Citrulline--aspartate ligase (A0A5F9D9E9) in Oryctolagus cuniculus

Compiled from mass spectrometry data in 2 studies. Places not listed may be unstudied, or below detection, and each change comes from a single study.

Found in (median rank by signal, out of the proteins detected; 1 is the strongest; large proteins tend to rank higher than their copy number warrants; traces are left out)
• liver (Oryctolagus cuniculus with Rabbit haemorrhagic disease virus); rank 57 of 1200 (1 study)
• liver; rank 100 of 1100 (1 study)
• heart left ventricle; rank 2600 of 4300 (1 study)